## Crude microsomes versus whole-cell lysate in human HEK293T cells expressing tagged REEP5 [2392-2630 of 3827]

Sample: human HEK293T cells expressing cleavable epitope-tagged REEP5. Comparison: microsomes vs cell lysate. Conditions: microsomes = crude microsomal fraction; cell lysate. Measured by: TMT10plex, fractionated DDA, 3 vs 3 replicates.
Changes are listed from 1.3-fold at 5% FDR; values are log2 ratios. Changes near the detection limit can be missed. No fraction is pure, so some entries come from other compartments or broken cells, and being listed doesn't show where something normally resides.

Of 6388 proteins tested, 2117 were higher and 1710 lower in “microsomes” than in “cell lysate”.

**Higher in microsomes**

| Gene name | Name | Log2 fold change | Same direction in |
| --- | --- | --- | --- |
| FYTTD1 | UAP56-interacting factor | +1.0 | 3/3 |
| FLT4 | Vascular endothelial growth factor receptor 3 | +1.0 | 3/3 |
| TMEM59 | Transmembrane protein 59 | +1.0 | 3/3 |
| WFS1 | Wolframin | +1.0 | 3/3 |
| CNTNAP1 | Contactin-associated protein 1 | +1.0 | 3/3 |
| FUCA2 | Plasma alpha-L-fucosidase | +1.0 | 3/3 |
| DHX33 | ATP-dependent RNA helicase DHX33 | +1.0 | 3/3 |
| NCBP2 | Nuclear cap-binding protein subunit 2 | +1.0 | 3/3 |
| SPTLC2 | Serine palmitoyltransferase 2 | +1.0 | 3/3 |
| UBXN1 | UBX domain-containing protein 1 | +1.0 | 3/3 |
| TMEM161B | Transmembrane protein 161B | +1.0 | 3/3 |
| PEX11B | Peroxisomal membrane protein 11B | +1.0 | 3/3 |
| BRCA2 | Breast cancer type 2 susceptibility protein | +1.0 | 3/3 |
| DNAJC16 | DnaJ homolog subfamily C member 16 | +1.0 | 3/3 |
| TMEM259 | Membralin | +1.0 | 3/3 |
| F11R | Junctional adhesion molecule A | +1.0 | 3/3 |
| TUBGCP6 | Gamma-tubulin complex component 6 | +1.0 | 3/3 |
| ILF2 | Interleukin enhancer-binding factor 2 | +1.0 | 3/3 |
| HSPA5 | Endoplasmic reticulum chaperone BiP | +1.0 | 3/3 |
| SDC4 | Syndecan-4 | +1.0 | 3/3 |
| DHCR24 | Delta(24)-sterol reductase | +1.0 | 3/3 |
| CGRRF1 | Cell growth regulator with RING finger domain protein 1 | +1.0 | 3/3 |
| LEMD3 | Inner nuclear membrane protein Man1 | +1.0 | 3/3 |
| MEGF10 | Multiple epidermal growth factor-like domains protein 10 | +1.0 | 3/3 |
| TRIM71 | E3 ubiquitin-protein ligase TRIM71 | +1.0 | 3/3 |
| ATP1A3 | Sodium/potassium-transporting ATPase subunit alpha-3 | +1.0 | 3/3 |
| GNA13 | Guanine nucleotide-binding protein subunit alpha-13 | +1.0 | 3/3 |
| TSPAN6 | Tetraspanin-6 | +1.0 | 3/3 |
| SPAG1 | Sperm-associated antigen 1 | +1.0 | 3/3 |
| MERTK | Tyrosine-protein kinase Mer | +1.0 | 3/3 |
| STT3B | Dolichyl-diphosphooligosaccharide--protein glycosyltransferase subunit STT3B | +1.0 | 3/3 |
| BLZF1 | Golgin-45 | +1.0 | 3/3 |
| RAB33B | Ras-related protein Rab-33B | +1.0 | 3/3 |
| C6orf89 | Bombesin receptor-activated protein C6orf89 | +1.0 | 3/3 |
| PCDH7 | Protocadherin-7 | +1.0 | 3/3 |
| SDCBP | Syntenin-1 | +1.0 | 3/3 |
| SEZ6L2 | Seizure 6-like protein 2 | +1.0 | 3/3 |
| GOLGA7 | Golgin subfamily A member 7 | +1.0 | 3/3 |
| CACNA2D1 | Voltage-dependent calcium channel subunit alpha-2/delta-1 | +1.0 | 3/3 |
| GGT7 | Glutathione hydrolase 7 | +1.0 | 3/3 |
| NOP58 | Nucleolar protein 58 | +1.0 | 3/3 |
| ZKSCAN5 | Zinc finger protein with KRAB and SCAN domains 5 | +1.0 | 3/3 |
| CIAO1 | Probable cytosolic iron-sulfur protein assembly protein CIAO1 | +1.0 | 3/3 |
| SAMM50 | Sorting and assembly machinery component 50 homolog | +1.0 | 3/3 |
| TTLL5 | Tubulin polyglutamylase TTLL5 | +1.0 | 3/3 |
| PHRF1 | PHD and RING finger domain-containing protein 1 | +0.9 | 3/3 |
| CUL9 | Cullin-9 | +0.9 | 3/3 |
| FAM171A2 | Protein FAM171A2 | +0.9 | 3/3 |
| SLC66A2 | Solute carrier family 66 member 2 | +0.9 | 3/3 |
| PELP1 | Proline-, glutamic acid- and leucine-rich protein 1 | +0.9 | 3/3 |
| IFNAR1 | Interferon alpha/beta receptor 1 | +0.9 | 3/3 |
| LOX | Protein-lysine 6-oxidase | +0.9 | 3/3 |
| LRP12 | Low-density lipoprotein receptor-related protein 12 | +0.9 | 3/3 |
| HMGB1 | High mobility group protein B1 | +0.9 | 3/3 |
| NCSTN | Nicastrin | +0.9 | 3/3 |
| HLA-F | HLA class I histocompatibility antigen, alpha chain F | +0.9 | 3/3 |
| TTC7A | Tetratricopeptide repeat protein 7A | +0.9 | 3/3 |
| MACROH2A1 | Core histone macro-H2A.1 | +0.9 | 3/3 |
| PDPN | Podoplanin | +0.9 | 3/3 |
| HNRNPA0 | Heterogeneous nuclear ribonucleoprotein A0 | +0.9 | 3/3 |
| PCYOX1 | Prenylcysteine oxidase 1 | +0.9 | 3/3 |
| SLC35A2 | UDP-galactose translocator | +0.9 | 3/3 |
| HNRNPUL2 | Heterogeneous nuclear ribonucleoprotein U-like protein 2 | +0.9 | 3/3 |
| MGRN1 | E3 ubiquitin-protein ligase MGRN1 | +0.9 | 3/3 |
| TAPT1 | Transmembrane anterior posterior transformation protein 1 homolog | +0.9 | 3/3 |
| TMF1 | TATA element modulatory factor | +0.9 | 3/3 |
| SKP2 | S-phase kinase-associated protein 2 | +0.9 | 3/3 |
| RPS12 | Small ribosomal subunit protein eS12 | +0.9 | 3/3 |
| SPARC | SPARC | +0.9 | 3/3 |
| MOB4 | MOB-like protein phocein | +0.9 | 3/3 |
| SEMA3C | Semaphorin-3C | +0.9 | 3/3 |
| CES2 | Cocaine esterase | +0.9 | 3/3 |
| HTATIP2 | Protein HTATIP2 | +0.9 | 3/3 |
| GZF1 | GDNF-inducible zinc finger protein 1 | +0.9 | 3/3 |
| BMPR2 | Bone morphogenetic protein receptor type-2 | +0.9 | 3/3 |
| ABHD16A | Phosphatidylserine lipase ABHD16A | +0.9 | 3/3 |
| LTBP1 | Latent-transforming growth factor beta-binding protein 1 | +0.9 | 3/3 |
| FMNL3 | Formin-like protein 3 | +0.9 | 3/3 |
| PRR11 | Proline-rich protein 11 | +0.9 | 3/3 |
| RPS18 | Small ribosomal subunit protein uS13 | +0.9 | 3/3 |
| MOGS | Mannosyl-oligosaccharide glucosidase | +0.9 | 3/3 |
| FAM8A1 | Protein FAM8A1 | +0.9 | 3/3 |
| ZNF407 | Zinc finger protein 407 | +0.9 | 3/3 |
| SEMA3F | Semaphorin-3F | +0.9 | 3/3 |
| SEC24B | Protein transport protein Sec24B | +0.9 | 3/3 |
| ENDOD1 | Endonuclease domain-containing 1 protein | +0.9 | 3/3 |
| RAE1 | mRNA export factor RAE1 | +0.9 | 3/3 |
| CEP350 | Centrosome-associated protein 350 | +0.9 | 3/3 |
| RAP2C | Ras-related protein Rap-2c | +0.9 | 3/3 |
| PRCP | Lysosomal Pro-X carboxypeptidase | +0.9 | 3/3 |
| KLRG2 | Killer cell lectin-like receptor subfamily G member 2 | +0.9 | 3/3 |
| RAP2A | Ras-related protein Rap-2a | +0.9 | 3/3 |
| PIGG | GPI ethanolamine phosphate transferase 2, catalytic subunit | +0.9 | 3/3 |
| PUM2 | Pumilio homolog 2 | +0.9 | 3/3 |
| PTRH2 | Peptidyl-tRNA hydrolase 2, mitochondrial | +0.9 | 3/3 |
| APPL2 | DCC-interacting protein 13-beta | +0.9 | 3/3 |
| ROBO1 | Roundabout homolog 1 | +0.9 | 3/3 |
| ZNF761 | Zinc finger protein 761 | +0.9 | 3/3 |
| FAM83H | Protein FAM83H | +0.9 | 3/3 |
| EOGT | EGF domain-specific O-linked N-acetylglucosamine transferase | +0.9 | 3/3 |
| WDR76 | WD repeat-containing protein 76 | +0.9 | 3/3 |
| CNPY2 | Protein canopy homolog 2 | +0.9 | 3/3 |
| CYP2S1 | Cytochrome P450 2S1 | +0.9 | 3/3 |
| CENPU | Centromere protein U | +0.9 | 3/3 |
| COL18A1 | Collagen alpha-1(XVIII) chain | +0.9 | 3/3 |
| DSG2 | Desmoglein-2 | +0.9 | 3/3 |
| MANF | Mesencephalic astrocyte-derived neurotrophic factor | +0.9 | 3/3 |
| TMEM214 | Transmembrane protein 214 | +0.9 | 3/3 |
| ADPGK | ADP-dependent glucokinase | +0.9 | 3/3 |
| GIT1 | ARF GTPase-activating protein GIT1 | +0.9 | 3/3 |
| OFD1 | Centriole and centriolar satellite protein OFD1 | +0.9 | 3/3 |
| AKAP17A | A-kinase anchor protein 17A | +0.9 | 3/3 |
| ACSL6 | Long-chain-fatty-acid--CoA ligase 6 | +0.9 | 3/3 |
| TXNDC16 | Thioredoxin domain-containing protein 16 | +0.9 | 3/3 |
| HAPLN3 | Hyaluronan and proteoglycan link protein 3 | +0.9 | 3/3 |
| EPHB4 | Ephrin type-B receptor 4 | +0.9 | 3/3 |
| TOR3A | Torsin-3A | +0.9 | 3/3 |
| CASP8AP2 | CASP8-associated protein 2 | +0.9 | 3/3 |
| AGPAT4 | 1-acyl-sn-glycerol-3-phosphate acyltransferase delta | +0.9 | 3/3 |

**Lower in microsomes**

| Gene | Protein name | Log2 fold change | Same direction in |
| --- | --- | --- | --- |
| CDK16 | Cyclin-dependent kinase 16 | -0.5 | 3/3 |
| RPS6KA5 | Ribosomal protein S6 kinase alpha-5 | -0.5 | 3/3 |
| GSTM3 | Glutathione S-transferase Mu 3 | -0.5 | 3/3 |
| HEMK2 | Methyltransferase HEMK2 | -0.5 | 3/3 |
| HLCS | Biotin--protein ligase | -0.5 | 3/3 |
| DHX40 | Probable ATP-dependent RNA helicase DHX40 | -0.5 | 3/3 |
| STK25 | Serine/threonine-protein kinase 25 | -0.5 | 3/3 |
| HSPA4 | Heat shock 70 kDa protein 4 | -0.5 | 3/3 |
| BCCIP | BRCA2 and CDKN1A-interacting protein | -0.5 | 3/3 |
| RPS6KA4 | Ribosomal protein S6 kinase alpha-4 | -0.5 | 3/3 |
| HMGCS1 | Hydroxymethylglutaryl-CoA synthase, cytoplasmic | -0.5 | 3/3 |
| HSPBP1 | Hsp70-binding protein 1 | -0.5 | 3/3 |
| NIBAN2 | Protein Niban 2 | -0.5 | 3/3 |
| CEP112 | Centrosomal protein of 112 kDa | -0.5 | 3/3 |
| PGD | 6-phosphogluconate dehydrogenase, decarboxylating | -0.5 | 3/3 |
| PLS1 | Plastin-1 | -0.5 | 3/3 |
| EEF2 | Elongation factor 2 | -0.5 | 3/3 |
| MTHFS | 5-formyltetrahydrofolate cyclo-ligase | -0.5 | 3/3 |
| UBAC1 | Ubiquitin-associated domain-containing protein 1 | -0.5 | 3/3 |
| UBA2 | SUMO-activating enzyme subunit 2 | -0.5 | 3/3 |
| CTBP2 | C-terminal-binding protein 2 | -0.5 | 3/3 |
| PPP4C | Serine/threonine-protein phosphatase 4 catalytic subunit | -0.5 | 3/3 |
| DNPH1 | 5-hydroxymethyl-dUMP N-hydrolase | -0.5 | 3/3 |
| SRRM2 | Serine/arginine repetitive matrix protein 2 | -0.5 | 3/3 |
| COQ7 | NADPH-dependent 3-demethoxyubiquinone 3-hydroxylase, mitochondrial | -0.5 | 3/3 |
| CUL5 | Cullin-5 | -0.5 | 3/3 |
| ACP1 | Low molecular weight phosphotyrosine protein phosphatase | -0.5 | 3/3 |
| MRPL19 | Large ribosomal subunit protein bL19m | -0.5 | 3/3 |
| AK2 | Adenylate kinase 2, mitochondrial | -0.5 | 3/3 |
| AIP | AH receptor-interacting protein | -0.5 | 3/3 |
| CGNL1 | Cingulin-like protein 1 | -0.5 | 3/3 |
| SEPTIN10 | Septin-10 | -0.5 | 3/3 |
| KIF14 | Kinesin-like protein KIF14 | -0.5 | 3/3 |
| WNK2 | Serine/threonine-protein kinase WNK2 | -0.5 | 3/3 |
| AZI2 | 5-azacytidine-induced protein 2 | -0.5 | 3/3 |
| AK6 | Adenylate kinase isoenzyme 6 | -0.5 | 3/3 |
| ABCB7 | Iron-sulfur clusters transporter ABCB7, mitochondrial | -0.5 | 3/3 |
| KIF3B | Kinesin-like protein KIF3B | -0.5 | 3/3 |
| ARHGAP8 | Rho GTPase-activating protein 8 | -0.5 | 3/3 |
| GBE1 | 1,4-alpha-glucan-branching enzyme | -0.5 | 3/3 |
| HBS1L | HBS1-like protein | -0.5 | 3/3 |
| CDK12 | Cyclin-dependent kinase 12 | -0.5 | 3/3 |
| TBC1D13 | TBC1 domain family member 13 | -0.5 | 3/3 |
| CAPN7 | Calpain-7 | -0.5 | 3/3 |
| KATNA1 | Katanin p60 ATPase-containing subunit A1 | -0.5 | 3/3 |
| ARHGAP17 | Rho GTPase-activating protein 17 | -0.5 | 3/3 |
| FOXK1 | Forkhead box protein K1 | -0.5 | 3/3 |
| MAD2L1 | Mitotic spindle assembly checkpoint protein MAD2A | -0.5 | 3/3 |
| AASDHPPT | L-aminoadipate-semialdehyde dehydrogenase-phosphopantetheinyl transferase | -0.5 | 3/3 |
| YWHAG | 14-3-3 protein gamma | -0.5 | 3/3 |
| MTFR2 | Mitochondrial fission regulator 2 | -0.5 | 3/3 |
| MACF1 | Microtubule-actin cross-linking factor 1, isoforms 1/2/3/4/5 | -0.5 | 3/3 |
| GORAB | RAB6-interacting golgin | -0.5 | 3/3 |
| NPEPPS | Puromycin-sensitive aminopeptidase | -0.5 | 3/3 |
| PARG | Poly(ADP-ribose) glycohydrolase | -0.5 | 3/3 |
| CCNT1 | Cyclin-T1 | -0.5 | 3/3 |
| USP1 | Ubiquitin carboxyl-terminal hydrolase 1 | -0.5 | 3/3 |
| GSTM2 | Glutathione S-transferase Mu 2 | -0.5 | 3/3 |
| PHF20 | PHD finger protein 20 | -0.5 | 3/3 |
| MLLT3 | Protein AF-9 | -0.5 | 3/3 |
| CAPRIN1 | Caprin-1 | -0.5 | 3/3 |
| PPFIA1 | Liprin-alpha-1 | -0.5 | 3/3 |
| PKN1 | Serine/threonine-protein kinase N1 | -0.5 | 3/3 |
| ATG7 | Ubiquitin-like modifier-activating enzyme ATG7 | -0.5 | 3/3 |
| PTPN23 | Tyrosine-protein phosphatase non-receptor type 23 | -0.5 | 3/3 |
| RAB11FIP4 | Rab11 family-interacting protein 4 | -0.5 | 3/3 |
| CDK1 | Cyclin-dependent kinase 1 | -0.5 | 3/3 |
| CAND1 | Cullin-associated NEDD8-dissociated protein 1 | -0.5 | 3/3 |
| GINS2 | DNA replication complex GINS protein PSF2 | -0.5 | 3/3 |
| GET4 | Golgi to ER traffic protein 4 homolog | -0.5 | 3/3 |
| SNX2 | Sorting nexin-2 | -0.5 | 3/3 |
| BLTP3B | Bridge-like lipid transfer protein family member 3B | -0.5 | 3/3 |
| COMMD4 | COMM domain-containing protein 4 | -0.5 | 3/3 |
| HLTF | Helicase-like transcription factor | -0.5 | 3/3 |
| TWF1 | Twinfilin-1 | -0.5 | 3/3 |
| TROAP | Tastin | -0.5 | 3/3 |
| USP11 | Ubiquitin carboxyl-terminal hydrolase 11 | -0.5 | 3/3 |
| RB1CC1 | RB1-inducible coiled-coil protein 1 | -0.5 | 3/3 |
| BRAP | BRCA1-associated protein | -0.5 | 3/3 |
| CTNND1 | Catenin delta-1 | -0.5 | 3/3 |
| TTC4 | Tetratricopeptide repeat protein 4 | -0.5 | 3/3 |
| PAXBP1 | PAX3- and PAX7-binding protein 1 | -0.5 | 3/3 |
| SIK3 | Serine/threonine-protein kinase SIK3 | -0.5 | 3/3 |
| MTMR9 | Myotubularin-related protein 9 | -0.5 | 3/3 |
| WASHC2A | WASH complex subunit 2A | -0.5 | 3/3 |
| KIF20B | Kinesin-like protein KIF20B | -0.5 | 3/3 |
| RPGR | X-linked retinitis pigmentosa GTPase regulator | -0.5 | 3/3 |
| ATE1 | Arginyl-tRNA--protein transferase 1 | -0.5 | 3/3 |
| TSN | Translin | -0.5 | 3/3 |
| HMCES | Abasic site processing protein HMCES | -0.5 | 3/3 |
| RRM1 | Ribonucleoside-diphosphate reductase large subunit | -0.5 | 3/3 |
| XPO1 | Exportin-1 | -0.5 | 3/3 |
| TXNDC17 | Thioredoxin domain-containing protein 17 | -0.5 | 3/3 |
| PDS5B | Sister chromatid cohesion protein PDS5 homolog B | -0.5 | 3/3 |
| MAD1L1 | Mitotic spindle assembly checkpoint protein MAD1 | -0.5 | 3/3 |
| WDR73 | Integrator complex assembly factor WDR73 | -0.5 | 3/3 |
| PPP2R1A | Serine/threonine-protein phosphatase 2A 65 kDa regulatory subunit A alpha isoform | -0.5 | 3/3 |
| YARS1 | Tyrosine--tRNA ligase, cytoplasmic | -0.5 | 3/3 |
| DENND4A | C-myc promoter-binding protein | -0.5 | 3/3 |
| PARP4 | Protein mono-ADP-ribosyltransferase PARP4 | -0.5 | 3/3 |
| PGP | Glycerol-3-phosphate phosphatase | -0.5 | 3/3 |
| SEPTIN3 | Neuronal-specific septin-3 | -0.5 | 3/3 |
| HECTD1 | E3 ubiquitin-protein ligase HECTD1 | -0.5 | 3/3 |
| FUS | RNA-binding protein FUS | -0.5 | 3/3 |
| SMC6 | Structural maintenance of chromosomes protein 6 | -0.5 | 3/3 |
| GLRX3 | Glutaredoxin-3 | -0.5 | 3/3 |
| CHM | Rab proteins geranylgeranyltransferase component A 1 | -0.5 | 3/3 |
| GSS | Glutathione synthetase | -0.5 | 3/3 |
| DHX38 | Pre-mRNA-splicing factor ATP-dependent RNA helicase PRP16 | -0.5 | 3/3 |
| GALK2 | N-acetylgalactosamine kinase | -0.5 | 3/3 |
| KLC4 | Kinesin light chain 4 | -0.5 | 3/3 |
| AGAP1 | Arf-GAP with GTPase, ANK repeat and PH domain-containing protein 1 | -0.5 | 3/3 |
| MOCS2 | Molybdopterin synthase catalytic subunit | -0.5 | 3/3 |
| CECR2 | Chromatin remodeling regulator CECR2 | -0.5 | 3/3 |
| STAT3 | Signal transducer and activator of transcription 3 | -0.5 | 3/3 |
| ZBTB14 | Zinc finger and BTB domain-containing protein 14 | -0.5 | 3/3 |
| PGM2L1 | Glucose 1,6-bisphosphate synthase | -0.5 | 3/3 |
| SNAPC4 | snRNA-activating protein complex subunit 4 | -0.5 | 3/3 |
| ENY2 | Transcription and mRNA export factor ENY2 | -0.5 | 3/3 |
| E2F4 | Transcription factor E2F4 | -0.5 | 3/3 |